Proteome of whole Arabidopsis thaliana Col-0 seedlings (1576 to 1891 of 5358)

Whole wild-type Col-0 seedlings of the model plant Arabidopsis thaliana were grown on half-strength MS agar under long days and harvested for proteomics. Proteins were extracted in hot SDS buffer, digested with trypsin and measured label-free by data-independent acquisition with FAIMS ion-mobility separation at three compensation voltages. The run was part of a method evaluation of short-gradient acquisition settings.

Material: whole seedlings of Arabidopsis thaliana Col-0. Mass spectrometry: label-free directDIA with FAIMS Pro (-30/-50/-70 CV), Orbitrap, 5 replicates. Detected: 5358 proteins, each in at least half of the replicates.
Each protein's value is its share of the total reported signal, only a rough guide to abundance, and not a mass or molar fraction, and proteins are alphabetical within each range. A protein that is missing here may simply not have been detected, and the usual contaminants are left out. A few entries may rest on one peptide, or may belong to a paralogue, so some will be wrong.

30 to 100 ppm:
  ABCE2 ABC transporter E family member 2
  ABCI7 Protein ABCI7, chloroplastic
  ACA4 Calcium-transporting ATPase 4, plasma membrane-type
  ACC1 Acetyl-CoA carboxylase 1
  ACX4 Acyl-coenzyme A oxidase 4, peroxisomal
  AER NADPH-dependent oxidoreductase 2-alkenal reductase
  AHA11 ATPase 11, plasma membrane-type
  AHASS2 Acetolactate synthase small subunit 2, chloroplastic
  AKR4C10 Aldo-keto reductase family 4 member C10
  AKR4C9 NADPH-dependent aldo-keto reductase, chloroplastic
  AMPD AMP deaminase
  AOC1 Allene oxide cyclase 1, chloroplastic
  AP2M AP-2 complex subunit mu
  AP3BA AP3-complex subunit beta-A
  ARD3/ARD2 Acireductone dioxygenase 3
  ARL8A ADP-ribosylation factor-like protein 8a
  ASA2 Anthranilate synthase alpha subunit 2, chloroplastic
  ASD1 Alpha-L-arabinofuranosidase 1
  AT1G01080 RNA-binding (RRM/RBD/RNP motifs) family protein
  AT1G20220.1 Alba DNA/RNA-binding protein
  At1g21080 DNAJ heat shock N-terminal domain-containing protein
  At1g21500 (thale cress) hypothetical protein
  At1g22410 Class-II DAHP synthetase family protein
  At1g27530 Ubiquitin-fold modifier-conjugating enzyme 1
  At1g30630 Coatomer subunit epsilon-1
  At1g31160 HISTIDINE TRIAD NUCLEOTIDE-BINDING 2
  AT1G35420 alpha/beta-Hydrolases superfamily protein
  AT1G36390.1 Co-chaperone GrpE family protein
  At1g48610 Putative DNA-binding protein At1g48610
  AT1G50140 P-loop containing nucleoside triphosphate hydrolases superfamily protein
  At1g64710 Alcohol dehydrogenase-like 4
  At1g65230 transmembrane protein%2C putative (DUF2358)
  AT1G70880.1 Polyketide cyclase/dehydrase and lipid transport superfamily protein
  AT1G76140 Prolyl oligopeptidase family protein
  At1g77060 Carboxyvinyl-carboxyphosphonate phosphorylmutase, chloroplastic
  At1g78140 Uncharacterized methyltransferase At1g78140, chloroplastic
  At2g17340 Damage-control phosphatase At2g17340
  AT2G26340 Expressed protein
  AT2G32090.1 Lactoylglutathione lyase / glyoxalase I family protein
  At2g33840 Tyrosine--tRNA ligase 1, cytoplasmic
  AT2G34040 Apoptosis inhibitory protein 5 (API5)
  At2g35010 Thioredoxin O1, mitochondrial
  AT2G35040 AICARFT/IMPCHase bienzyme family protein
  AT2G35830 ureidoglycolate hydrolase
  At2g40290 Eukaryotic translation initiation factor 2 subunit alpha homolog
  At2g42975 myosin-G heavy chain-like protein
  At3g02730 Thioredoxin F1, chloroplastic
  At3g03920 Putative H/ACA ribonucleoprotein complex subunit 1-like protein 1
  At3g08943 ARM repeat superfamily protein
  At3g12260 NADH dehydrogenase [ubiquinone] 1 alpha subcomplex subunit 6
  At3g13860 Chaperonin CPN60-like 2, mitochondrial
  At3g16530 Lectin-like protein At3g16530
  At3g17940 Galactose mutarotase-like superfamily protein
  AT3G18860 transducin family protein / WD-40 repeat family protein
  At3g20790 NAD(P)-binding Rossmann-fold superfamily protein
  AT3G44620 protein-tyrosine phosphatase
  AT3G47800.1 Galactose mutarotase-like superfamily protein
  At3g49470 Nascent polypeptide-associated complex subunit alpha-like protein 2
  AT3G55200.1 Cleavage and polyadenylation specificity factor (CPSF) A subunit protein
  AT3G56130 biotin/lipoyl attachment domain-containing protein
  At3g56460 GroES-like zinc-binding alcohol dehydrogenase family protein
  At3g59980 Nucleic acid-binding%2C OB-fold-like protein
  AT3G61870 plant/protein
  At3g62360 Carbohydrate-binding-like fold
  AT4G01870 tolB protein-like protein
  AT4G10050 esterase/lipase/thioesterase family protein
  AT4G10750.1 Phosphoenolpyruvate carboxylase family protein
  At4g12340 copper ion binding protein
  At4g13200 Uncharacterized protein At4g13200, chloroplastic
  At4g13360 3-hydroxyisobutyryl-CoA hydrolase-like protein 3, mitochondrial
  At4g14100 Uncharacterized protein At4g14100
  At4g14360 Probable methyltransferase PMT3
  AT4G15390 HXXXD-type acyl-transferase family protein
  At4g18440 L-Aspartase-like family protein
  AT4G18810 NAD(P)-binding Rossmann-fold superfamily protein
  At4g22485 Bifunctional inhibitor/lipid-transfer protein/seed storage 2S albumin superfamily protein
  At4g24930 Thylakoid lumenal 17.9 kDa protein, chloroplastic
  At4g25900 Galactose mutarotase-like superfamily protein
  At4g26910 Dihydrolipoyllysine-residue succinyltransferase component of 2-oxoglutarate dehydrogenase complex 2, mitochondrial
  At4g28440 Uncharacterized protein At4g28440
  At4g31490 Coatomer subunit beta-2
  AT4G33360 NAD(P)-binding Rossmann-fold superfamily protein
  At4g33760 Aspartate--tRNA ligase, chloroplastic/mitochondrial
  At4g34920 PLC-like phosphodiesterases superfamily protein
  At5g01750 Protein LURP-one-related 15
  AT5G04830 Nuclear transport factor 2 (NTF2) family protein
  AT5G08060.1 furry
  At5g10460 Haloacid dehalogenase-like hydrolase (HAD) superfamily protein
  At5g10730 NAD(P)-binding Rossmann-fold superfamily protein
  At5g11280 tail fiber
  At5g12110 Elongation factor 1-beta 1
  At5g12950 proline-tRNA ligase (DUF1680)
  At5g17000 Zinc-binding dehydrogenase family protein
  At5g18970 AWPM-19-like family protein
  At5g19860 transmembrane protein%2C putative (Protein of unknown function%2C DUF538)
  AT5G20160 Ribosomal protein L7Ae/L30e/S12e/Gadd45 family protein
  AT5G38520 alpha/beta-Hydrolases superfamily protein
  At5g39590 TLD-domain containing nucleolar protein
  AT5G43960.1 Nuclear transport factor 2 (NTF2) family protein with RNA binding (RRM-RBD-RNP motifs) domain-containing protein
  At5g46070 Guanylate-binding family protein
  AT5G50565.1 hypothetical protein
  At5g52420 transmembrane protein
  At5g61970 signal recognition particle-related / SRP-like protein
  AT5G62350.1 Plant invertase/pectin methylesterase inhibitor superfamily protein
  At5g64460 Phosphoglycerate mutase-like protein 1
  At5g66420 TIM-barrel signal transduction protein
  At5g67630 P-loop containing nucleoside triphosphate hydrolases superfamily protein
  ATHX Thioredoxin X, chloroplastic
  ATJ3 Chaperone protein dnaJ 3
  ATS1 Glycerol-3-phosphate acyltransferase, chloroplastic
  BGAL2 Beta-galactosidase 2
  BGAL8 Beta-galactosidase 8
  BIG3 Brefeldin A-inhibited guanine nucleotide-exchange protein 3
  BIG5 Brefeldin A-inhibited guanine nucleotide-exchange protein 5
  BIP2 Heat shock 70 kDa protein BIP2
  BSL1 Serine/threonine-protein phosphatase BSL1
  BXL4 Beta-D-xylosidase 4
  BXL6 Probable beta-D-xylosidase 6
  CAD1 Probable cinnamyl alcohol dehydrogenase 1
  CCR1 Cinnamoyl-CoA reductase 1
  CDKA-1 Cyclin-dependent kinase A-1
  CGR2 Probable pectin methylesterase CGR2
  CHI1 Chalcone--flavanone isomerase 1
  CINV1 Alkaline/neutral invertase CINV1
  CLPB3 Chaperone protein ClpB3, chloroplastic
  clpP1 Chloroplastic ATP-dependent Clp protease proteolytic subunit 1
  CLPP2 ATP-dependent Clp protease proteolytic subunit 2, mitochondrial
  CLPP3 ATP-dependent Clp protease proteolytic subunit 3, chloroplastic
  CLPT2 ATP-dependent Clp protease ATP-binding subunit CLPT2, chloroplastic
  COG0212 5-formyltetrahydrofolate cyclo-ligase-like protein COG0212
  CRT2 Calreticulin-2
  CSD2 Superoxide dismutase [Cu-Zn] 2, chloroplastic
  CSE Caffeoylshikimate esterase
  CSN4 COP9 signalosome complex subunit 4
  CSN5A COP9 signalosome complex subunit 5a
  CUL2/At1g43140 Cullin-2
  CYP21-4 Peptidyl-prolyl cis-trans isomerase CYP21-4
  CYP28 Peptidyl-prolyl cis-trans isomerase CYP28, chloroplastic
  CYSD2 Bifunctional L-3-cyanoalanine synthase/cysteine synthase D2
  DCD Bifunctional D-cysteine desulfhydrase/1-aminocyclopropane-1-carboxylate deaminase, mitochondrial
  DEGP1 Protease Do-like 1, chloroplastic
  DEGP2 Protease Do-like 2, chloroplastic
  DEK4 DEK domain-containing chromatin-associated protein 4
  DHAR2 Glutathione S-transferase DHAR2
  DPE1 4-alpha-glucanotransferase DPE1, chloroplastic/amyloplastic
  DRP1C Phragmoplastin DRP1C
  DWF5 7-dehydrocholesterol reductase
  ECA4 Calcium-transporting ATPase 4, endoplasmic reticulum-type
  EIF2A Eukaryotic translation initiation factor 2 subunit alpha
  EMB2731 ER membrane protein complex subunit 8/9 homolog
  EMB2761 Threonine--tRNA ligase, chloroplastic/mitochondrial 2
  EMB2768 Tyrosine--tRNA ligase, chloroplastic/mitochondrial
  ERF1-2 Eukaryotic peptide chain release factor subunit 1-2
  FAD7 sn-2 acyl-lipid omega-3 desaturase (ferredoxin), chloroplastic
  FAHD1 Oxaloacetate tautomerase FAHD1, mitochondrial
  FER4 Ferritin-4, chloroplastic
  FKBP12 Peptidyl-prolyl cis-trans isomerase FKBP12
  FKBP17-2 Peptidyl-prolyl cis-trans isomerase FKBP17-2, chloroplastic
  FLA2 Fasciclin-like arabinogalactan protein 2
  FLAP1 FLUCTUATING-LIGHT-ACCLIMATION protein 1, chloroplastic
  FLR1 Leucine-rich repeat protein FLOR 1
  FSD2 Superoxide dismutase [Fe] 2, chloroplastic
  FUM1 Fumarate hydratase 1, mitochondrial
  G6PD1 Glucose-6-phosphate 1-dehydrogenase 1, chloroplastic
  GALAK Galacturonokinase
  GAMMACA2 Gamma carbonic anhydrase 2, mitochondrial
  GER2 Putative GDP-L-fucose synthase 2
  GGPPS1 Heterodimeric geranylgeranyl pyrophosphate synthase large subunit 1, chloroplastic
  GGT1 Glutathione hydrolase 1
  GLCAK1 Glucuronokinase 1
  GRXC4 Glutaredoxin-C4
  GSTZ1 Glutathione S-transferase Z1
  GWD3 Phosphoglucan, water dikinase, chloroplastic
  HAT Zinc finger BED domain-containing protein DAYSLEEPER
  HISN1B ATP phosphoribosyltransferase 2, chloroplastic
  HISN8 Histidinol dehydrogenase, chloroplastic
  HMGB3 High mobility group B protein 3
  HS1 Stress-response A/B barrel domain-containing protein HS1
  HST Shikimate O-hydroxycinnamoyltransferase
  IDH5 Isocitrate dehydrogenase [NAD] catalytic subunit 5, mitochondrial
  INVE Alkaline/neutral invertase E, chloroplastic
  ISPF 2-C-methyl-D-erythritol 2,4-cyclodiphosphate synthase, chloroplastic
  ISS1 Aromatic aminotransferase ISS1
  JAL11 Jacalin-related lectin 11
  KAT1 3-ketoacyl-CoA thiolase 1, peroxisomal
  KEA1 K(+) efflux antiporter 1, chloroplastic
  KOR Endoglucanase 25
  LACS1 Long chain acyl-CoA synthetase 1
  LEC Lectin-like protein LEC
  LIL3.1 Light-harvesting complex-like protein 3 isotype 1, chloroplastic
  LPA1 Protein LOW PSII ACCUMULATION 1, chloroplastic
  LRX3 Leucine-rich repeat extensin-like protein 3
  LSF1 Phosphoglucan phosphatase LSF1, chloroplastic
  LTL1 GDSL esterase/lipase LTL1
  LYM1 LysM domain-containing GPI-anchored protein 1
  LYM2 LysM domain-containing GPI-anchored protein 2
  MBF1B Multiprotein-bridging factor 1b
  MDC12.19 Protein GET4
  MKK2 Mitogen-activated protein kinase kinase 2
  MOS11 Protein MODIFIER OF SNC1 11
  MRF1 MA3 DOMAIN-CONTAINING TRANSLATION REGULATORY FACTOR 1
  MRSA2 Peptide methionine sulfoxide reductase A2
  NAC091 NAC domain-containing protein 91
  NAD-ME2 NAD-dependent malic enzyme 2, mitochondrial
  NBP35 Cytosolic Fe-S cluster assembly factor NBP35
  ndhJ NAD(P)H-quinone oxidoreductase subunit J, chloroplastic
  ndhK NAD(P)H-quinone oxidoreductase subunit K, chloroplastic
  ndhM NAD(P)H-quinone oxidoreductase subunit M, chloroplastic
  ndhN NAD(P)H-quinone oxidoreductase subunit N, chloroplastic
  ndhO NAD(P)H-quinone oxidoreductase subunit O, chloroplastic
  ndhS NAD(P)H-quinone oxidoreductase subunit S, chloroplastic
  NMT3 Phosphoethanolamine N-methyltransferase 3
  NOP5-2 Probable nucleolar protein 5-2
  NSF Vesicle-fusing ATPase
  NUDT3 Nudix hydrolase 3
  OEP37 Outer envelope pore protein 37, chloroplastic
  OHP2 Light-harvesting complex-like protein OHP2, chloroplastic
  OST1A Dolichyl-diphosphooligosaccharide--protein glycosyltransferase subunit 1A
  OST1B Dolichyl-diphosphooligosaccharide--protein glycosyltransferase subunit 1B
  OVA1 Methionine--tRNA ligase, chloroplastic/mitochondrial
  OVA4 Tryptophan--tRNA ligase, chloroplastic/mitochondrial
  OVA5 Lysine--tRNA ligase, chloroplastic/mitochondrial
  OVA6 Proline--tRNA ligase, chloroplastic/mitochondrial
  P2 NADP-dependent alkenal double bond reductase P2
  PAB Protein IN CHLOROPLAST ATPASE BIOGENESIS, chloroplastic
  PABN2 Polyadenylate-binding protein 2
  PAE11 Pectin acetylesterase 11
  PAP9 Probable plastid-lipid-associated protein 9, chloroplastic
  PAPP5 Serine/threonine-protein phosphatase 5
  PAT1 Anthranilate phosphoribosyltransferase, chloroplastic
  PBB2 Proteasome subunit beta type-7-B
  PBD1 Proteasome subunit beta type-2-A
  PBE1 Proteasome subunit beta type-5-A
  PCS1 Glutathione gamma-glutamylcysteinyltransferase 1
  PDX13 Pyridoxal 5'-phosphate synthase subunit PDX1.3
  PER27 Peroxidase 27
  PER34 Peroxidase 34
  PGDH2 D-3-phosphoglycerate dehydrogenase 2, chloroplastic
  PIN1 Peptidyl-prolyl cis-trans isomerase Pin1
  PIP Proline iminopeptidase
  PME17 Probable pectinesterase/pectinesterase inhibitor 17
  PMRT15 Protein arginine N-methyltransferase 1.5
  PNSB1 Photosynthetic NDH subunit of subcomplex B 1, chloroplastic
  PNSL1 Photosynthetic NDH subunit of lumenal location 1, chloroplastic
  PNSL2 Photosynthetic NDH subunit of lumenal location 2, chloroplastic
  PNSL3 Photosynthetic NDH subunit of lumenal location 3, chloroplastic
  PPD3 PsbP domain-containing protein 3, chloroplastic
  PRP8A Pre-mRNA-processing-splicing factor 8A
  PSA3 Photosystem I assembly factor PSA3, chloroplastic
  PSL5 Probable glucan 1,3-alpha-glucosidase
  PSRP5 Large ribosomal subunit protein cL37
  PTC52 Protochlorophyllide-dependent translocon component 52, chloroplastic
  PYD1 Dihydropyrimidine dehydrogenase (NADP(+)), chloroplastic
  PYR4 Dihydroorotase, mitochondrial
  PYRB Aspartate carbamoyltransferase, chloroplastic
  RABA4A Ras-related protein RABA4a
  RABD2A Ras-related protein RABD2a
  RABF2B Ras-related protein RABF2b
  RAD23C Ubiquitin receptor RAD23c
  RAD23D Ubiquitin receptor RAD23d
  RBP45B Polyadenylate-binding protein RBP45B
  RBX1A RING-box protein 1a
  REM1.4 Remorin 1.4
  REM19 B3 domain-containing protein REM19
  RHD3 Protein ROOT HAIR DEFECTIVE 3
  RHIP1 RGS1-HXK1-interacting protein 1
  RHM1 Trifunctional UDP-glucose 4,6-dehydratase/UDP-4-keto-6-deoxy-D-glucose 3,5-epimerase/UDP-4-keto-L-rhamnose-reductase RHM1
  RKL1 Probable inactive receptor kinase At1g48480
  RNJ Ribonuclease J
  RP1 Pyruvate, phosphate dikinase regulatory protein 1, chloroplastic
  RPL13AD Large ribosomal subunit protein uL13w
  RPL19C Large ribosomal subunit protein eL19y
  RPL30B Large ribosomal subunit protein eL30y
  RPL36A Large ribosomal subunit protein eL36z
  RPL7D Large ribosomal subunit protein uL30w
  RPN7 26S proteasome non-ATPase regulatory subunit 6 homolog
  rpoB DNA-directed RNA polymerase subunit beta
  RPP2D Large ribosomal subunit protein P2w
  RPT2 Root phototropism protein 2
  RTNLB5 Reticulon-like protein B5
  RZ1C Glycine-rich RNA-binding protein RZ1C
  SCPL8 Serine carboxypeptidase-like 8
  SDH6 Succinate dehydrogenase subunit 6, mitochondrial
  SEC13A Protein transport protein SEC13 homolog A
  SEC23F Protein transport protein SEC23 F
  SEC24B Protein transport protein SEC24 B
  SEC24C Protein transport protein SEC24 C
  SPP2 Probable sucrose-phosphatase 2
  SPS2 Solanesyl diphosphate synthase 2, chloroplastic
  STR1 Thiosulfate/3-mercaptopyruvate sulfurtransferase 1, mitochondrial
  SUFE1 SufE-like protein 1, chloroplastic/mitochondrial
  SYP132 Syntaxin-132
  SYT5 Synaptotagmin-5
  TGD2 Protein TRIGALACTOSYLDIACYLGLYCEROL 2, chloroplastic
  TGG4 Myrosinase 4
  THIC Phosphomethylpyrimidine synthase, chloroplastic
  THRRS Threonine--tRNA ligase, mitochondrial 1
  TIC20-II Protein TIC 20-II, chloroplastic
  TIM22-2 Chloroplastic import inner membrane translocase subunit TIM22-2
  TOC159 Translocase of chloroplast 159, chloroplastic
  TOC75-3 Protein TOC75-3, chloroplastic
  TOM20-3 Mitochondrial import receptor subunit TOM20-3
  TOM40-1 Mitochondrial import receptor subunit TOM40-1
  TUBB7 Tubulin beta-7 chain
  U2A' U2 small nuclear ribonucleoprotein A'
  UBC9/UBC8/UBC10 SUMO-conjugating enzyme UBC9
  UBP1B/UBP1A/UBP1C Oligouridylate-binding protein 1B
  UGD4 UDP-glucose 6-dehydrogenase 4
  UGT71B2/UGT71B7 UDP-glycosyltransferase 71B2
  UGT88A1 UDP-glycosyltransferase 88A1
  UP3 Stress-response A/B barrel domain-containing protein UP3
  UXS1 UDP-glucuronic acid decarboxylase 1
  VHA-B2 V-type proton ATPase subunit B2
  VHA-d2 V-type proton ATPase subunit d2
  ycf4 Photosystem I assembly protein Ycf4
  ZDS1 Zeta-carotene desaturase, chloroplastic/chromoplastic